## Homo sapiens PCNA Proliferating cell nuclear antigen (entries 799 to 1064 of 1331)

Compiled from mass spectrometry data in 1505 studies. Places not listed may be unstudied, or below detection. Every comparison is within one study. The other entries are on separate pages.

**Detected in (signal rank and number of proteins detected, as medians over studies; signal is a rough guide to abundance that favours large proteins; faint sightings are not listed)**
- Purkinje cells; no. 2300 of 3400 (1 study)
- kidney tubules; no. 2900 of 5000 (1 study)
- brain; no. 3000 of 5100 (3 studies, 2600 to 3700)
- dentate gyrus; no. 3000 of 4900 (1 study)
- hippocampus; no. 2900 of 4200 (1 study)
- cerebral cortex; no. 3400 of 5600 (3 studies, 3000 to 3700)
- myocardium; no. 3500 of 6000 (1 study)
- interventricular septum; no. 3700 of 5400 (1 study)
- prefrontal cortex; no. 4700 of 8500 (1 study)

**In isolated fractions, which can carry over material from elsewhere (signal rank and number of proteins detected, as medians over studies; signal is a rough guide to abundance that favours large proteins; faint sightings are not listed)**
- IMR-90 cells, insoluble fraction; no. 54 of 7300 (1 study)
- HL-60 cells, nucleus; no. 39 of 1900 (1 study)
- HEK293 cells, soluble fraction; no. 76 of 4300 (1 study)
- HEK293F cells, cytosol; no. 70 of 2900 (1 study)
- MHCC97L cells, culture medium; no. 44 of 1100 (1 study)
- HEK293 cells, cytosol; no. 80 of 3500 (1 study)
- 16HBE14o- cells, extracellular vesicles; no. 51 of 1200 (1 study)
- BEAS-2B cells, cytoplasm; no. 99 of 3800 (1 study)
- JEG-3 cells, extracellular vesicles; no. 66 of 1600 (1 study)
- U937 cells, culture medium; no. 78 of 2100 (1 study)
- THP-1 cells, culture medium; no. 80 of 2000 (1 study)
- breast cancer cell lines, culture medium; no. 73 of 1500 (1 study)
- T-47D cells, extracellular vesicles; no. 51 of 690 (1 study)
- BxPC-3 cells, culture medium; no. 99 of 2600 (1 study)
- IMR-90 cells, soluble fraction; no. 170 of 7100 (1 study)
- MDA-MB-231 cells, cytosol; no. 130 of 4200 (1 study)
- brain microvascular endothelial cells, culture medium; no. 82 of 1700 (1 study)
- HEK293F cells, cytoplasm; no. 150 of 5700 (1 study)
- MDA-MB-231 cells, membranes; no. 130 of 4300 (1 study)
- BLaER1 cells, chromatin; no. 140 of 4800 (1 study)
- HCT116 cells, culture medium; no. 100 of 2400 (2 studies, 60 to 140)
- 1411H cells, culture medium; no. 75 of 990 (1 study)
- KBM-7 cells, chromatin; no. 140 of 3200 (1 study)
- HEK293F cells, nucleus; no. 180 of 5100 (1 study)
- MIA PaCa-2 cells, soluble fraction; no. 120 of 2000 (1 study)
- SW480 cells, culture medium; no. 160 of 3700 (2 studies, 150 to 160)
- JEG-3 cells, extracellular vesicles (Homo sapiens with Zika virus); no. 110 of 1600 (1 study)
- HEK293 cells, culture medium; no. 140 of 2500 (1 study)
- C-33 A cells, cytoplasm; no. 130 of 2300 (1 study)
- U2OS cells, microtubule-enriched residue; no. 140 of 2800 (1 study)
- kidney organoids, cellular fraction; no. 180 of 4100 (1 study)
- HCC4006 cells, culture medium; no. 84 of 850 (1 study)
- prostate cancer cells, culture medium; no. 170 of 3600 (2 studies, 77 to 270)
- LoVo cells, culture medium; no. 140 of 2100 (1 study)
- HD-MB03 cells, nucleus; no. 140 of 2200 (1 study)
- fibroblasts, cytosol (Homo sapiens with Murine respirovirus); no. 230 of 5900 (1 study)
- pancreatic ductal adenocarcinoma cells, secretome; no. 170 of 3100 (1 study)
- HEK293 cells, chromatin; no. 200 of 4500 (1 study)
- pancreatic cancer cell lines, nucleus; no. 160 of 2800 (1 study)
- LS1034 cells, culture medium; no. 240 of 5700 (1 study)
- MIA PaCa-2 cells, culture medium; no. 160 of 2600 (2 studies, 150 to 180)
- fibroblasts, cytosol; no. 250 of 6100 (1 study)
- A431 cells, culture medium; no. 110 of 1100 (1 study)
- HCT116 cells, extracellular vesicles; no. 150 of 1800 (1 study)
- HCC4011 cells, culture medium; no. 100 of 850 (1 study)
- RKO cells, culture medium; no. 160 of 2200 (1 study)
- Expi293F cells, extracellular vesicles; no. 190 of 2900 (1 study)
- fibroblasts, nucleus; no. 290 of 6600 (1 study)
- colorectal cancer cell lines, culture medium; no. 230 of 4100 (1 study)
- A549 cells, culture medium; no. 190 of 2900 (2 studies, 160 to 220)
- vascular smooth muscle cells, extracellular vesicles; no. 230 of 3900 (1 study)
- HEK293T cells, culture medium; no. 140 of 1600 (1 study)
- K562 cells, NP-40-soluble fraction; no. 270 of 5400 (1 study)
- HEK293 cells, nucleoplasm; no. 230 of 3700 (2 studies, 130 to 330)
- lung cancer cell lines, culture medium; no. 250 of 4100 (1 study)
- BEAS-2B cells, nucleus; no. 230 of 3600 (1 study)
- HS-5 cells, culture medium; no. 170 of 1900 (1 study)
- H3255 cells, culture medium; no. 110 of 840 (1 study)
- 16HBE14o- cells, microvesicles; no. 250 of 3800 (1 study)
- HCT116 cells, cytoplasm; no. 220 of 3000 (2 studies, 96 to 340)
- HT-29 cells, culture medium; no. 190 of 2200 (1 study)
- Man-13 embryonic stem cells, culture medium; no. 200 of 2300 (1 study)
- pancreatic cancer cell lines, culture medium; no. 230 of 2900 (2 studies, 200 to 250)
- H1975 cells, culture medium; no. 130 of 920 (2 studies, 82 to 170)
- LN-18 cells, culture medium; no. 95 of 510 (1 study)
- fibroblasts, nucleus (Homo sapiens with Murine respirovirus); no. 350 of 6600 (1 study)
- U2OS cells, nucleus; no. 240 of 3100 (1 study)
- SiHa cells, cytoplasm; no. 200 of 2200 (1 study)
- MDA-MB-468 cells, culture medium; no. 220 of 2400 (1 study)
- T98G cells, culture medium; no. 95 of 450 (1 study)
- HT-1197 cells, amyloid fraction; no. 180 of 1500 (1 study)
- Jurkat cells, extracellular vesicles; no. 260 of 3100 (2 studies, 210 to 310)
- T128 cells, cell surface; no. 250 of 2800 (1 study)
- NCI-H2081 cells, culture medium; no. 180 of 1400 (1 study)
- PANC-1 cells, culture medium; no. 260 of 2800 (1 study)
- induced pluripotent stem cells, culture medium; no. 190 of 1600 (1 study)
- colorectal cancer organoids, culture medium; no. 300 of 3700 (1 study)
- MEG-01 cells, secretome; no. 240 of 2300 (1 study)
- KM12L4a cells, culture medium; no. 260 of 2700 (1 study)
- breast cancer bone metastatic cells, Dact1 condensates; no. 170 of 1100 (1 study)
- KE-37 cells, centrosomes; no. 280 of 3000 (1 study)
- LoVo cells, extracellular vesicles; no. 230 of 2000 (1 study)
- MIA PaCa-2 cells, membranes; no. 250 of 2300 (1 study)
- apoptotic bodies, extracellular vesicles; no. 250 of 2200 (1 study)
- HT-29 cells, extracellular vesicles; no. 250 of 2300 (1 study)
- pancreatic cancer cell lines, cell surface; no. 320 of 3600 (1 study)
- DiFi cells, extracellular nanoparticles; no. 190 of 1300 (1 study)
- HPDE cells, culture medium; no. 240 of 2000 (1 study)
- RS4;11 cells, cell surface; no. 280 of 2600 (1 study)
- KG-1a cells, SMA-resistant membranes; no. 280 of 2700 (1 study)
- PC-3 cells, extracellular vesicles; no. 340 of 3600 (1 study)
- HEK293F cells, microsomes; no. 340 of 3500 (1 study)
- Huh7 cells, cytoplasm; no. 450 of 5700 (1 study)
- EBV B lymphoblastoid cells, cell surface; no. 310 of 2700 (1 study)
- MCF-7 cells, extracellular vesicles; no. 290 of 2300 (2 studies, 180 to 400)
- Caco-2 cells, culture medium; no. 280 of 2200 (1 study)
- keratinocytes, integrin adhesion complexes; no. 230 of 1500 (1 study)
- COLO 205 cells, culture medium; no. 290 of 2200 (1 study)
- LN-308 cells, culture medium; no. 200 of 1100 (1 study)
- MT-2 cells, culture medium (Homo sapiens with human T-lymphotropic virus 1); no. 180 of 830 (1 study)
- HEK293T cells, microsomes; no. 500 of 6400 (1 study)
- blood plasma, extracellular vesicles; no. 190 of 930 (1 study)
- SW480 cells, extracellular vesicles; no. 260 of 1600 (2 studies, 190 to 320)
- 16HBE14o- cells, microvesicles (Homo sapiens with Mycobacteroides abscessus); no. 440 of 4500 (1 study)
- HEK293 cells, nucleus; no. 230 of 1200 (1 study)
- HEK293F cells, sucrose cushion pellet; no. 300 of 2000 (1 study)
- SU-DHL-5 cells, chromatin; no. 390 of 3400 (1 study)
- LAPC-4 cells, extracellular vesicles; no. 510 of 5600 (1 study)
- glioblastoma cells, culture medium; no. 330 of 2300 (2 studies, 310 to 340)
- LNCaP cells, extracellular vesicles; no. 420 of 3800 (1 study)
- HNSCC cell lines, culture medium; no. 370 of 3000 (1 study)
- U2OS cells, mitochondria-enriched membranes; no. 430 of 3900 (1 study)
- Huh7 cells, nucleus; no. 460 of 4200 (1 study)
- neuroblastoma xenograft, plasma membrane; no. 460 of 4300 (1 study)
- MDA-MB-231 cells, extracellular vesicles; no. 320 of 2000 (2 studies, 150 to 480)
- H1703 cells, culture medium; no. 230 of 1100 (1 study)
- neuroblastoma tumoroids, culture medium; no. 250 of 1200 (1 study)
- A549 cells, late endosomes (Homo sapiens with Influenza A virus); no. 610 of 7200 (1 study)
- HIPEC cells, extracellular vesicles (Homo sapiens with Human betaherpesvirus 5); no. 340 of 2300 (1 study)
- PANC-1 cells, extracellular vesicles; no. 360 of 2500 (1 study)
- naive pluripotent stem cells, chromatin; no. 540 of 5600 (1 study)
- kidney organoids, extracellular matrix; no. 430 of 3500 (1 study)
- Jurkat cells, nucleus; no. 320 of 1900 (1 study)
- fibroblasts, culture medium; no. 270 of 1300 (1 study)
- cancer-associated fibroblasts, culture medium; no. 480 of 4100 (1 study)
- HEK293 cells, Sarkosyl-soluble fraction; no. 430 of 3300 (1 study)
- HIPEC cells, extracellular vesicles; no. 360 of 2200 (1 study)
- U2OS cells, chromatin; no. 450 of 3600 (2 studies, 130 to 780)
- HepG2 cells, culture medium; no. 260 of 1100 (1 study)
- HaCaT cells, culture medium; no. 260 of 1100 (1 study)
- MDA-MB-231 cells, culture medium; no. 400 of 2700 (3 studies, 140 to 480)
- AGS cells, extracellular vesicles (Homo sapiens with Helicobacter pylori); no. 310 of 1600 (1 study)
- MOLM-14 cells, extracellular vesicles; no. 420 of 2800 (1 study)
- SUIT-2 cells, culture medium; no. 350 of 1900 (1 study)
- REH cells, nucleus; no. 300 of 1400 (1 study)
- SW1573 cells, culture medium; no. 250 of 970 (1 study)
- H69AR cells, membranes; no. 230 of 830 (1 study)
- H522 cells, culture medium; no. 290 of 1300 (1 study)
- BJAB cells, cell surface; no. 250 of 940 (1 study)
- HCC4018 cells, culture medium; no. 320 of 1500 (1 study)
- iPSC-derived astrocytes, culture medium; no. 480 of 3100 (1 study)
- DOK cells, migrasomes; no. 410 of 2300 (1 study)
- HEK293T cells, FUS droplets; no. 420 of 2400 (1 study)
- AMO-1 cells, cell surface; no. 440 of 2600 (1 study)
- PC-3 cells, membranes; no. 600 of 4600 (1 study)
- HCT116 cells, membranes; no. 490 of 3100 (2 studies, 370 to 600)
- pancreatic cancer cells, culture medium; no. 320 of 1300 (1 study)
- AC16 cells, extracellular vesicles; no. 400 of 2000 (1 study)
- HUVEC, culture medium; no. 500 of 3100 (1 study)
- RPE1 cells, chromatin; no. 620 of 4600 (1 study)
- MHCCLM3 cells, extracellular vesicles; no. 360 of 1500 (1 study)
- C91/PL cells, virions (Homo sapiens with Human T-lymphotropic virus 1); no. 430 of 2100 (1 study)
- MDA-MB-231 cells, nucleus; no. 650 of 4600 (1 study)
- HCT116 cells, nucleus; no. 570 of 3500 (3 studies, 150 to 630)
- MIA PaCa-2 cells, cell surface; no. 350 of 1300 (1 study)
- umbilical vein endothelial cells, mitochondria (Homo sapiens with Acinetobacter baumannii); no. 490 of 2600 (1 study)
- OE21 cells, culture medium; no. 340 of 1200 (1 study)
- H2228 cells, culture medium; no. 350 of 1300 (1 study)
- Jurkat cells, SMA-resistant membranes; no. 380 of 1500 (1 study)
- MHCC97L cells, extracellular vesicles; no. 380 of 1500 (1 study)
- OMM2.5 cells, extracellular vesicles; no. 400 of 1600 (1 study)
- THP-1 macrophages, culture medium; no. 360 of 1200 (1 study)
- HEK293T cells, lysosomes; no. 540 of 2700 (1 study)
- pancreatic cancer stem cells, culture medium; no. 390 of 1400 (1 study)
- REH cells, cell surface; no. 500 of 2300 (1 study)
- SH-SY5Y cells, extracellular neuromelanin-like granules; no. 460 of 1900 (1 study)
- COLO 205 cells, extracellular vesicles; no. 490 of 2100 (1 study)
- K562 cells, lysosomes; no. 650 of 3700 (1 study)
- BEL-1 cells, cell surface; no. 520 of 2300 (1 study)
- iPSC-derived astrocytes, extracellular vesicles (Homo sapiens with JC polyomavirus); no. 650 of 3600 (1 study)
- MIHA cells, extracellular vesicles; no. 460 of 1800 (1 study)
- HBEC34-KT cells, culture medium; no. 770 of 5000 (1 study)
- KOPN-8 cells, cell surface; no. 500 of 2100 (1 study)
- AsPC-1 cells, culture medium; no. 400 of 1300 (1 study)
- PANC-1 cells, cell surface; no. 420 of 1400 (1 study)
- virions (Zaire ebolavirus with Homo sapiens); no. 640 of 3300 (1 study)
- Huh7 cells, culture medium; no. 420 of 1400 (1 study)
- AGS cells, extracellular vesicles; no. 420 of 1400 (1 study)
- dental pulp stem cells, culture medium; no. 540 of 2300 (1 study)
- retina, lysis buffer extract; no. 750 of 4400 (1 study)
- engineered vascular tissue, soluble extract; no. 1000 of 8100 (1 study)
- SH-SY5Y cells, plasma membrane; no. 780 of 4600 (1 study)
- SHEP21N cells, membranes; no. 690 of 3200 (1 study)
- Caco-2 cells, extracellular vesicles; no. 500 of 1700 (1 study)
- L363 cells, cell surface; no. 660 of 3000 (1 study)
- engineered vascular tissue, ECM-enriched extract (guanidine); no. 1100 of 7800 (1 study)
- 3D bone model, culture medium; no. 590 of 2300 (1 study)
- HEK293 cells, polysome fractions 9-10; no. 670 of 2900 (1 study)
- Ewing sarcoma xenograft tumors, plasma membrane (Homo sapiens with Mus musculus); no. 540 of 1800 (1 study)
- NB-EBC1 cells, plasma membrane; no. 920 of 5000 (1 study)
- foreskin fibroblasts, nucleus; no. 880 of 4500 (1 study)
- A549 cells, early endosomes (Homo sapiens with Influenza A virus); no. 1100 of 7400 (1 study)
- N/TERT keratinocytes, cell surface; no. 700 of 2800 (1 study)
- ASC52telo cells, extracellular vesicles; no. 820 of 3700 (1 study)
- iPSC-derived astrocytes, extracellular vesicles; no. 810 of 3600 (1 study)
- foreskin fibroblasts, cytoplasm; no. 1000 of 5900 (1 study)
- HEK293 cells, mitochondria; no. 1100 of 6900 (3 studies, 940 to 1500)
- ARH-77 cells, cell surface; no. 690 of 2500 (1 study)
- RPMI 8226 cells, cell surface; no. 810 of 3400 (1 study)
- HEK293T cells, extracellular vesicles; no. 780 of 3100 (2 studies, 620 to 950)
- P493-6 cells, membranes; no. 750 of 2700 (1 study)
- umbilical vein endothelial cells, mitochondria; no. 790 of 2900 (1 study)
- rhabdomyosarcoma cells, membranes; no. 990 of 4500 (1 study)
- induced pluripotent stem cells, mitochondria-enriched membranes; no. 870 of 3300 (1 study)
- MM.1S cells, cell surface; no. 840 of 2900 (1 study)
- K562 cells, lysosomal insoluble fraction; no. 1000 of 3600 (1 study)
- fibroblasts, organelles; no. 2000 of 6700 (1 study)

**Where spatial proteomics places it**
- cytosol (UniProt gives nucleus); U2OS cells, NCI-H2009 cells, SGBS adipocytes, SGBS preadipocytes, THP-1 cells, HaCaT cells, iPSC-CMs, CFBE41o- cells, A549 cells

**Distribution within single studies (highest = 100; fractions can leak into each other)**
- haematopoietic and lymphoid cancer cell lines 100, prostate cancer cell lines 80, urinary tract cancer cells 78, biliary tract cancer cell lines 73, down to pleura cancer cell lines 42
- HCC1187 cells 100, HCC1937 cells 89, HCC1954 cells 75, HCC1569 cells 72, down to LCC2 cells 55
- induced pluripotent stem cells 100, neural progenitor cells 75, cortical neurons 14
- liver sinusoidal endothelial cells 100, hepatic stellate cells 41, Kupffer cells 30, hepatocytes 5
- embryoid bodies 100, induced pluripotent stem cells 79, foreskin fibroblasts 49
- embryonic stem cells 100, embryoid bodies 71, foreskin fibroblasts 55
- EBV B lymphoblastoid cells cell surface 100, RS4;11 cells cell surface 78, REH cells cell surface 55, KOPN-8 cells cell surface 46, down to TOM-1 cells cell surface 8
- PL-21 cells 100, U-937 cells 77, NB4 cells 75, RS4;11 cells 74, down to HEL92.1.7 cells 23
- SH-4 cells 100, RPMI-7951 cells 77, SK-MEL-3 cells 66, G-361 cells 59, down to A375 cells 41
- KYSE-270 cells 100, COR-L24 cells 71, SU.86.86 cells 67, TT cells 32
- 2102Ep cells 100, embryonic stem cells 56, foreskin fibroblasts 16
- HFE cells 100, MKN cells 78, NUGC cells 45
- induced pluripotent stem cells 100, HUVEC 36, iPSC-derived endothelial cells 17
- fractions of trophectoderm stem cells: whole 100, extracellular vesicles 30, nanovesicles 22
- HLE cells 100, HuH-6 cells 92, PH5CH hepatocytes 91, HLF cells 70, down to SNU-182 cells 29
- Jurkat cells 100, A431 cells 100, SK-MEL-147 cells 84, NCI-H1975 cells 75, down to NCI-H2030 cells 47
- lung cancer cell lines culture medium 100, pancreatic cancer cell lines culture medium 90, colorectal cancer cell lines culture medium 81, cancer-associated fibroblasts culture medium 56
- Panc 10.05 cells 100, MIA PaCa-2 cells 92, SW1990 cells 61, AsPC-1 cells 56, down to PANC-1 cells 50
- PH5CH-LTm cells 100, PH5CM-LTb1 cells 100, HLE cells 80, Huh-6 cells 73, down to SNU-182 cells 23
- SH-SY5Y cells 100, NLF cells 73, NBL-S cells 46
- GIN8 cells 100, GIN31 cells 89, GIN28 cells 68, astrocytes 47
- GIN8 cells membranes 100, GIN28 cells membranes 86, GIN31 cells membranes 82, astrocytes membranes 45
- PANC-1 cells 100, PANC-1 and stellate cell co-culture 77, pancreatic stellate cells 12
- PANC-1 cells 100, PANC-1 and stellate cell co-culture 99, pancreatic stellate cells 8
- IGROV1 cells 100, CaOV3 cells 86, JHOC-5 cells 73, A2780 cells 69, down to KURAMOCHI cells 35
- BT-549 cells 100, MDA-MB-231 cells 95, MCF10A cells 40
- fractions of HEK293T cells: whole 100, microsomes 65, REEP5-positive ER membrane vesicles 40
- fractions of HEK293T cells: whole 100, microsomes 57, SEC61b-positive ER membrane vesicles 32

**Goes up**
- 2-cell embryo vs germinal vesicle oocyte — human oocytes and preimplantation embryos from clinically discarded material — 7.4x (n=2)
- cisplatin-resistant vs control — human A549 lung adenocarcinoma cells — 2.2x (n=3)
- actinomycin D + nutlin-3a vs untreated — human A549 lung carcinoma cells (lysate) — 1.8x (n=3)
- adrenocortical tumour vs normal adrenal tissue — adrenal gland tissue from children — 1.5x (n=32)
- HIV-1 and SARS-CoV-2 co-infection vs mock — primary human brain astrocytes cultured from healthy cortical tissue — 1.6x (n=3)
- EBV infection (2 days) vs uninfected — primary B cells isolated from human peripheral blood and cultured — 1.4x (n=3)
- EBV infection (4 days) vs uninfected — primary B cells isolated from human peripheral blood and cultured — 4.3x (n=3)
- EBV infection (7 days) vs uninfected — primary B cells isolated from human peripheral blood and cultured — 3.5x (n=3)
- EBV infection (14 days) vs uninfected — primary B cells isolated from human peripheral blood and cultured — 2.9x (n=3)
- EBV infection (28 days) vs uninfected — primary B cells isolated from human peripheral blood and cultured — 2.8x (n=3)
- triple-negative breast tumor vs matched adjacent non-tumor tissue — surgically resected breast tissue from patients with triple-negative breast cancer — 2.4x (n=9)
- BT-549 triple-negative breast cancer cells vs non-tumorigenic MCF-10A cells — human BT-549 breast cancer cells vs human MCF-10A breast epithelial cells — 2.5x (n=9)
- SARS-CoV-2 infection (24 h) vs mock — human Calu-3 cells — 1.4x (n=3)
- 48 h after BCR stimulation vs before stimulation — primary chronic lymphocytic leukemia B cells from peripheral blood of patients, cultured ex vivo — 1.8x (n=6)
- 96 h after BCR stimulation vs before stimulation — primary chronic lymphocytic leukemia B cells from peripheral blood of patients, cultured ex vivo — 4.4x (n=6)
- colorectal cancer tumor vs adjacent normal tissue — colon tissue from colorectal cancer patients — 1.8x (n=45)
- colorectal adenocarcinoma vs matched benign colonic mucosa — colorectal adenocarcinoma tissue of colorectal cancer patients vs colonic mucosa of colorectal cancer patients — 2x (n=15)
- Plasmax vs DMEM culture medium — human CRL-1620 brain cancer cells — 1.7x (n=3)
- CHIP knockout vs wild type, both with DMSO — human cultured cell line — 1.5x (n=3)
- CHIP knockout vs wild type, both treated with 17-AAG — human cultured cell line — 1.6x (n=3)
- invasive carcinoma vs FOXJ1-negative epithelium — laser-microdissected epithelial cells from human fallopian tube lesions and high-grade serous carcinoma — 1.6x (n=6)